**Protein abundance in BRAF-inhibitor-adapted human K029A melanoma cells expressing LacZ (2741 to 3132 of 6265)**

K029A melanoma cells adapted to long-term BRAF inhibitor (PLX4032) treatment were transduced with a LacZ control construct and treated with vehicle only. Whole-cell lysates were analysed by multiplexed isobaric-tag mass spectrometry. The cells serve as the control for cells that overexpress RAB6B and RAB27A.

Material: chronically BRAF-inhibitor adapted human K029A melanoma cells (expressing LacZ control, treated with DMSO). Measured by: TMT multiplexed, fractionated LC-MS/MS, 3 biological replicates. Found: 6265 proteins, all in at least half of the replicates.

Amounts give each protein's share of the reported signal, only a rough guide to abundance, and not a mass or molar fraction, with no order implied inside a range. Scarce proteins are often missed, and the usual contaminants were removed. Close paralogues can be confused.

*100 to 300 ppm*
Gene name,Name
ACBD5,Acyl-CoA-binding domain-containing protein 5
AFDN,Afadin
AKT1S1,Proline-rich AKT1 substrate 1
ALDOC,Fructose-bisphosphate aldolase C
ANAPC5,Anaphase-promoting complex subunit 5
ANK3,Ankyrin-3
ANKLE2,Ankyrin repeat and LEM domain-containing protein 2
ANO1,Anoctamin-1
AP2S1,AP complex subunit sigma
APTX,Aprataxin
ARF4,ADP-ribosylation factor 4
ARFGAP1,ADP-ribosylation factor GTPase-activating protein 1
ARFRP1,ADP-ribosylation factor-related protein 1
ARGLU1,Arginine and glutamate-rich protein 1
ARID2,AT-rich interactive domain-containing protein 2
ARL8B,ADP-ribosylation factor-like protein 8B
ASDURF,ASNSD1 upstream open reading frame protein
ATP1B1,Sodium/potassium-transporting ATPase subunit beta-1
ATP2B4,Plasma membrane calcium-transporting ATPase 4
BAIAP2L2,BAR/IMD domain-containing adapter protein 2-like 2
BECN1,Beclin-1
BLMH,Bleomycin hydrolase
BSDC1,BSD domain-containing protein 1
CASP6,Caspase-6
CDC26,Anaphase-promoting complex subunit CDC26
CDCA2,Cell division cycle-associated protein 2
CDH2,Cadherin-2
CEP55,Centrosomal protein of 55 kDa
COL12A1,Collagen alpha-1(XII) chain
COPS3,COP9 signalosome complex subunit 3
CORO7,Coronin-7
CREB1,Cyclic AMP-responsive element-binding protein 1
CSTF2,Cleavage stimulation factor subunit 2
CTBP2,C-terminal-binding protein 2
CWC15,Spliceosome-associated protein CWC15 homolog
DAP3,Small ribosomal subunit protein mS29
DCTN3,Dynactin subunit 3
DCTN6,Dynactin subunit 6
DIPK2A,Divergent protein kinase domain 2A
DPF2,Zinc finger protein ubi-d4
DRAP1,Dr1-associated corepressor
E7ENQ6,NADH dehydrogenase [ubiquinone] 1 alpha subcomplex subunit 13
EHBP1,EH domain-binding protein 1
ENDOD1,Endonuclease domain-containing 1 protein
EPN1,Epsin-1
ERCC3,General transcription and DNA repair factor IIH helicase subunit XPB
ERO1A,ERO1-like protein alpha
ESRRA,Steroid hormone receptor ERR1
ETNK1,Ethanolamine kinase 1
EXOC3,Exocyst complex component 3
EZH2,Histone-lysine N-methyltransferase EZH2
FAM120B,Constitutive coactivator of peroxisome proliferator-activated receptor gamma
GAP43,Neuromodulin
GGA3,ADP-ribosylation factor-binding protein GGA3
GIT2,ARF GTPase-activating protein GIT2
GNAS,Guanine nucleotide-binding protein G(s) subunit alpha isoforms XLas
GTPBP1,GTP-binding protein 1
HADH,"Hydroxyacyl-coenzyme A dehydrogenase, mitochondrial"
HBS1L,HBS1-like protein
HEXB,Beta-hexosaminidase subunit beta
HIKESHI,Protein Hikeshi
IDH2,"Isocitrate dehydrogenase [NADP], mitochondrial"
ISCU,Iron-sulfur cluster assembly enzyme ISCU
ITGA1,Integrin alpha-1
JAM3,Junctional adhesion molecule C
JUND,Transcription factor JunD
KATNA1,Katanin p60 ATPase-containing subunit A1
KDM5C,Lysine-specific demethylase 5C
KIF13B,Kinesin-like protein KIF13B
KIF2A,Kinesin-like protein KIF2A
KMT2B,Histone-lysine N-methyltransferase 2B
KPNA1,Importin subunit alpha-5
KPNA6,Importin subunit alpha-7
LDLR,Low-density lipoprotein receptor
LGALS8,Galectin-8
LIN54,Protein lin-54 homolog
LMCD1,LIM and cysteine-rich domains protein 1
LPP,Lipoma-preferred partner
LSG1,Large subunit GTPase 1 homolog
MAGED1,Melanoma-associated antigen D1
MALT1,Mucosa-associated lymphoid tissue lymphoma translocation protein 1
MAN2A1,Alpha-mannosidase 2
MAPK14,Mitogen-activated protein kinase 14
MBD1,Methyl-CpG-binding domain protein 1
MEMO1,Protein MEMO1
METTL18,Histidine protein methyltransferase 1 homolog
MGAT1,"Alpha-1,3-mannosyl-glycoprotein 2-beta-N-acetylglucosaminyltransferase"
MIA-RAB4B,"HCG2044074, isoform CRA_c"
MIB1,E3 ubiquitin-protein ligase MIB1
MINPP1,Multiple inositol polyphosphate phosphatase 1
MISP,Mitotic interactor and substrate of PLK1
MLKL,Mixed lineage kinase domain-like protein
MOSPD2,Motile sperm domain-containing protein 2
MRPL22,"39S ribosomal protein L22, mitochondrial"
MRPL27,Large ribosomal subunit protein bL27m
MRPL58,Large ribosomal subunit protein mL62
MRPS28,Small ribosomal subunit protein bS1m
MT-CO2,Cytochrome c oxidase subunit 2
MYO1G,Unconventional myosin-Ig
NARS2,Asparaginyl-tRNA synthetase
NCBP3,Nuclear cap-binding protein subunit 3
NGDN,Neuroguidin
NMD3,60S ribosomal export protein NMD3
NOP16,Nucleolar protein 16
NRP2,Neuropilin-2
NT5C2,Cytosolic purine 5'-nucleotidase
OFD1,Centriole and centriolar satellite protein OFD1
OS9,Protein OS-9
PACSIN2,Protein kinase C and casein kinase substrate in neurons protein 2
PDE4DIP,Myomegalin
PIN4,Peptidyl-prolyl cis-trans isomerase NIMA-interacting 4
PIP4K2B,Phosphatidylinositol 5-phosphate 4-kinase type-2 beta
PLPP2,Phospholipid phosphatase 2
POFUT1,GDP-fucose protein O-fucosyltransferase 1
POLD1,DNA polymerase
POLR1F,DNA-directed RNA polymerase I subunit RPA43
PPA2,"Inorganic pyrophosphatase 2, mitochondrial"
PPP6R1,Serine/threonine-protein phosphatase 6 regulatory subunit 1
PRDM2,PR domain zinc finger protein 2
PRIM2,DNA primase large subunit
PRKAB1,5'-AMP-activated protein kinase subunit beta-1
PRKAR1A,cAMP-dependent protein kinase type I-alpha regulatory subunit
PRKCI,Protein kinase C iota type
PSMA3,Proteasome subunit alpha type-3
PSMG2,Proteasome assembly chaperone 2
PTPN14,Tyrosine-protein phosphatase non-receptor type 14
RAD51C,DNA repair protein RAD51 homolog 3
RALA,Ras-related protein Ral-A
RAP1A,Ras-related protein Rap-1A
RB1CC1,RB1-inducible coiled-coil protein 1
RBM22,Pre-mRNA-splicing factor RBM22
RMI1,RecQ-mediated genome instability protein 1
RNF113A,E3 ubiquitin-protein ligase RNF113A
RPIA,Ribose-5-phosphate isomerase
RPUSD2,Pseudouridylate synthase RPUSD2
RUSF1,RUS family member 1
SASH1,SAM and SH3 domain-containing protein 1
SCD,Stearoyl-CoA desaturase
SCLY,Selenocysteine lyase
SCYL2,SCY1-like protein 2
SEC24B,Protein transport protein Sec24B
SF3B4,Splicing factor 3B subunit 4
SFSWAP,"Splicing factor, suppressor of white-apricot homolog"
SH3RF1,E3 ubiquitin-protein ligase SH3RF1
SHPK,Sedoheptulokinase
SLC16A1,Monocarboxylate transporter 1
SLU7,Pre-mRNA-splicing factor SLU7
SMNDC1,Survival of motor neuron-related-splicing factor 30
SNX18,Sorting nexin-18
SNX4,Sorting nexin-4
SPAST,Spastin
SRP19,Signal recognition particle 19 kDa protein
SSU72,RNA polymerase II subunit A C-terminal domain phosphatase SSU72
STAMBP,STAM-binding protein
STEEP1,STING ER exit protein
SUMO1,Small ubiquitin-related modifier 1
SUPT7L,STAGA complex 65 subunit gamma
SUPV3L1,"ATP-dependent RNA helicase SUPV3L1, mitochondrial"
SYNJ2,Synaptojanin-2
TAGLN3,Transgelin-3
TBC1D13,TBC1 domain family member 13
TBC1D24,TBC1 domain family member 24
TBC1D4,TBC1 domain family member 4
TCF12,Transcription factor 12
TFB1M,"Dimethyladenosine transferase 1, mitochondrial"
TIMMDC1,"Complex I assembly factor TIMMDC1, mitochondrial"
TIPRL,TIP41-like protein
TMEM30A,Cell cycle control protein 50A
TMEM70,"Transmembrane protein 70, mitochondrial"
TOX4,TOX high mobility group box family member 4
TUBB,Tubulin beta chain
TUBG1,Tubulin gamma-1 chain
UPF2,Regulator of nonsense transcripts 2
USP16,Ubiquitin carboxyl-terminal hydrolase 16
VAV2,Guanine nucleotide exchange factor VAV2
VPS45,Vacuolar protein sorting-associated protein 45
WDR81,WD repeat-containing protein 81
XIAP,E3 ubiquitin-protein ligase XIAP
ZFYVE27,Protrudin
ZNF592,Zinc finger protein 592
ZNFX1,NFX1-type zinc finger-containing protein 1

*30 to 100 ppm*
Gene,Protein name
ABCB8,Mitochondrial potassium channel ATP-binding subunit
ABL1,Tyrosine-protein kinase ABL1
ACAT2,"Acetyl-CoA acetyltransferase, cytosolic"
AEN,Apoptosis-enhancing nuclease
AFTPH,Aftiphilin
ALDH4A1,"Delta-1-pyrroline-5-carboxylate dehydrogenase, mitochondrial"
ALKBH5,RNA demethylase ALKBH5
APEX1,DNA repair nuclease/redox regulator APEX1
APMAP,Adipocyte plasma membrane-associated protein
ARFIP1,Arfaptin-1
ARHGAP11A,Rho GTPase-activating protein 11A
ARMC9,LisH domain-containing protein ARMC9
ARPC5,Actin-related protein 2/3 complex subunit 5
ASH2L,Set1/Ash2 histone methyltransferase complex subunit ASH2
ATG16L1,Autophagy-related protein 16-1
ATP6V0A2,V-type proton ATPase 116 kDa subunit a 2
ATP6V1A,V-type proton ATPase catalytic subunit A
BCAS3,BCAS3 microtubule associated cell migration factor
BCAT2,Branched-chain-amino-acid aminotransferase
BCL7B,B-cell CLL/lymphoma 7 protein family member B
BCL9L,B-cell CLL/lymphoma 9-like protein
BLM,RecQ-like DNA helicase BLM
BNIP1,Vesicle transport protein SEC20
C11orf68,UPF0696 protein C11orf68
C12orf57,Protein C10
C1orf50,Uncharacterized protein C1orf50
CASK,Peripheral plasma membrane protein CASK
CASKIN2,Caskin-2
CASP2,Caspase-2
CBX3,Chromobox protein homolog 3
CCNH,Cyclin-H
CDC42BPA,Serine/threonine-protein kinase MRCK alpha
CDCA3,Cell division cycle-associated protein 3
CDK6,Cyclin-dependent kinase 6
CDK9,Cyclin-dependent kinase 9
CEBPZ,CCAAT/enhancer-binding protein zeta
CENPE,Centromere-associated protein E
CEP250,Centrosome-associated protein CEP250
CHML,Rab proteins geranylgeranyltransferase component A 2
CKAP2,Cytoskeleton-associated protein 2
CNOT3,CCR4-NOT transcription complex subunit 3
COPS8,COP9 signalosome complex subunit 8
COX7A2L,"Cytochrome c oxidase subunit 7A2-like, mitochondrial"
CTCF,Transcriptional repressor CTCF
CYB5R1,NADH-cytochrome b5 reductase 1
DDX11L8,Putative ATP-dependent DNA helicase DDX11-like protein 8
DHRS7,Dehydrogenase/reductase SDR family member 7
DNAJC1,DnaJ homolog subfamily C member 1
DOCK4,Dedicator of cytokinesis protein 4
DPAGT1,UDP-N-acetylglucosamine--dolichyl-phosphate N-acetylglucosaminephosphotransferase
DTX3L,E3 ubiquitin-protein ligase DTX3L
E9PSI1,Transmembrane 9 superfamily member
EIF2B5,Translation initiation factor eIF-2B subunit epsilon
ELK1,ETS domain-containing protein Elk-1
EOGT,EGF domain-specific O-linked N-acetylglucosamine transferase
EPB41L1,Band 4.1-like protein 1
EPC2,Enhancer of polycomb homolog 2
EPHB4,Ephrin type-B receptor 4
ERCC1,DNA excision repair protein ERCC-1
ERCC6,DNA excision repair protein ERCC-6
ETS1,Protein C-ets-1
F13A1,Coagulation factor XIII A chain
FAHD2A,"Oxaloacetate tautomerase FAHD2A, mitochondrial"
FKBP3,Peptidyl-prolyl cis-trans isomerase FKBP3
FNBP1,Formin-binding protein 1
FUT8,"Alpha-(1,6)-fucosyltransferase"
GALE,UDP-glucose 4-epimerase
GCFC2,Intron Large complex component GCFC2
GDAP2,Ganglioside-induced differentiation-associated protein 2
GFAP,Glial fibrillary acidic protein
GGPS1,Geranylgeranyl pyrophosphate synthase
GLA,Alpha-galactosidase A
GLE1,mRNA export factor GLE1
GNPDA2,Glucosamine-6-phosphate deaminase 2
GOLT1B,Vesicle transport protein GOT1B
GOT2,"Aspartate aminotransferase, mitochondrial"
GPRIN1,G protein-regulated inducer of neurite outgrowth 1
GPX1,Glutathione peroxidase 1
GRPEL2,"GrpE protein homolog 2, mitochondrial"
GTF2E2,Transcription initiation factor IIE subunit beta
H3-3A,Histone H3.3
HARS2,"Probable histidine--tRNA ligase, mitochondrial"
HAUS1,HAUS augmin-like complex subunit 1
HOMER3,Homer protein homolog 3
IDH3B,Isocitrate dehydrogenase
IFIT5,Interferon-induced protein with tetratricopeptide repeats 5
IFT81,Intraflagellar transport protein 81 homolog
IKBKB,Inhibitor of nuclear factor kappa-B kinase subunit beta
IMPACT,Protein IMPACT
INPP4B,"Type II inositol 3,4-bisphosphate 4-phosphatase"
INTS8,Integrator complex subunit 8
KAT2A,Histone acetyltransferase KAT2A
KBTBD4,Kelch repeat and BTB domain-containing protein 4
KDM5B,Lysine-specific demethylase 5B
KLC4,Kinesin light chain 4
KNSTRN,Small kinetochore-associated protein
KYNU,Kynureninase
LNPK,Endoplasmic reticulum junction formation protein lunapark
LONP2,"Lon protease homolog 2, peroxisomal"
LPCAT1,Lysophosphatidylcholine acyltransferase 1
MAD2L1,Mitotic spindle assembly checkpoint protein MAD2A
MARK1,Non-specific serine/threonine protein kinase
MCCC1,"Methylcrotonoyl-CoA carboxylase subunit alpha, mitochondrial"
ME2,"NAD-dependent malic enzyme, mitochondrial"
MMUT,"Methylmalonyl-CoA mutase, mitochondrial"
MRPL44,Large ribosomal subunit protein mL44
MRPS31,Small ribosomal subunit protein mS31
MRPS7,"28S ribosomal protein S7, mitochondrial"
MTMR1,Myotubularin-related protein 1
MTMR12,Myotubularin-related protein 12
NAGK,N-acetyl-D-glucosamine kinase
NAV1,Neuron navigator 1
NAXD,ATP-dependent (S)-NAD(P)H-hydrate dehydratase
NBAS,NBAS subunit of NRZ tethering complex
NCEH1,Neutral cholesterol ester hydrolase 1
NDUFA5,NADH dehydrogenase [ubiquinone] 1 alpha subcomplex subunit 5
NDUFB11,"NADH dehydrogenase [ubiquinone] 1 beta subcomplex subunit 11, mitochondrial"
NDUFV3,"NADH dehydrogenase [ubiquinone] flavoprotein 3, mitochondrial"
NT5C,"5'(3')-deoxyribonucleotidase, cytosolic type"
NT5E,5'-nucleotidase
NTMT1,N-terminal Xaa-Pro-Lys N-methyltransferase 1
NUP58,Nucleoporin p58/p45
OTUB1,Ubiquitin thioesterase OTUB1
PAPSS2,Bifunctional 3'-phosphoadenosine 5'-phosphosulfate synthase 2
PCCB,"Propionyl-CoA carboxylase beta chain, mitochondrial"
PDCD4,Programmed cell death protein 4
PEPD,Xaa-Pro dipeptidase
PINX1,PIN2/TERF1-interacting telomerase inhibitor 1
PNISR,Arginine/serine-rich protein PNISR
PNO1,RNA-binding protein PNO1
POGLUT3,Protein O-glucosyltransferase 3
POLE2,DNA polymerase epsilon subunit 2
PPHLN1,Periphilin-1
PPP1R9A,Neurabin-1
PPP4R1,Serine/threonine-protein phosphatase 4 regulatory subunit 1
PRCC,Proline-rich protein PRCC
PRKAA1,5'-AMP-activated protein kinase catalytic subunit alpha-1
PTBP3,Polypyrimidine tract-binding protein 3
PTDSS2,Phosphatidylserine synthase 2
PTK2,Focal adhesion kinase 1
PTMS,Parathymosin
PWP1,Periodic tryptophan protein 1 homolog
RAB11A,Ras-related protein Rab-11A
RAB24,Ras-related protein Rab-24
RAB29,Ras-related protein Rab-7L1
RABGEF1,Rab5 GDP/GTP exchange factor
RABL6,Rab-like protein 6
RAD23B,UV excision repair protein RAD23 homolog B
RASA3,Ras GTPase-activating protein 3
RCC1L,RCC1-like G exchanging factor-like protein
RELCH,RAB11-binding protein RELCH
RHEB,GTP-binding protein Rheb
RIPOR1,Rho family-interacting cell polarization regulator 1
RMC1,Regulator of MON1-CCZ1 complex
RNF126,E3 ubiquitin-protein ligase RNF126
RNF167,E3 ubiquitin-protein ligase RNF167
RPF1,Ribosome production factor 1
RPL27A,Large ribosomal subunit protein uL15
RPP25,Ribonuclease P protein subunit p25
RPS19BP1,Active regulator of SIRT1
RRAS,Ras-related protein R-Ras
S100A13,Protein S100-A13
S100A3,Protein S100-A3
SAR1A,Small COPII coat GTPase SAR1A
SARM1,NAD(+) hydrolase SARM1
SCCPDH,Saccharopine dehydrogenase-like oxidoreductase
SCML2,Sex comb on midleg-like protein 2
SDE2,Splicing regulator SDE2
SDF4,45 kDa calcium-binding protein
SEH1L,Nucleoporin SEH1
SLC2A1,"Solute carrier family 2, facilitated glucose transporter member 1"
SMAD2,Mothers against decapentaplegic homolog 2
SMARCD2,SWI/SNF-related matrix-associated actin-dependent regulator of chromatin subfamily D member 2
SMG9,Nonsense-mediated mRNA decay factor SMG9
SNRNP27,U4/U6.U5 small nuclear ribonucleoprotein 27 kDa protein
SNTB2,Beta-2-syntrophin
SPC25,Kinetochore protein Spc25
SQSTM1,Sequestosome-1
SRGAP2,SLIT-ROBO Rho GTPase-activating protein 2
SRI,Sorcin
STAG1,Cohesin subunit SA-1
STIM2,Stromal interaction molecule 2
STX3,Syntaxin-3
SUCLA2,Succinate--CoA ligase
SURF2,Surfeit locus protein 2
TADA3,Transcriptional adapter 3
TAF12,Transcription initiation factor TFIID subunit 12
TAF4,Transcription initiation factor TFIID subunit 4
TANC1,Protein TANC1
TAPT1,Transmembrane anterior posterior transformation protein 1 homolog
TBCD,Tubulin-specific chaperone D
TERF2,Telomeric repeat-binding factor 2
THADA,tRNA (32-2'-O)-methyltransferase regulator THADA
THUMPD3,tRNA (guanine(6)-N(2))-methyltransferase THUMP3
TMED8,Protein TMED8
TMEM109,Voltage-gated monoatomic cation channel TMEM109
TOR1B,Torsin-1B
TRIM32,E3 ubiquitin-protein ligase TRIM32
TTI1,TELO2-interacting protein 1 homolog
UBE2I,SUMO-conjugating enzyme UBC9
UBQLN2,Ubiquilin-2
UBR2,E3 ubiquitin-protein ligase UBR2
UPF3B,Regulator of nonsense transcripts 3B
VARS2,"Valine--tRNA ligase, mitochondrial"
VPS16,Vacuolar protein sorting-associated protein 16 homolog
WRNIP1,ATPase WRNIP1
ZCCHC17,Nucleolar protein of 40 kDa
ZCCHC24,Zinc finger CCHC domain-containing protein 24
ZMAT2,Zinc finger matrin-type protein 2
ZNF346,Zinc finger protein 346
ZNF724,Zinc finger protein 724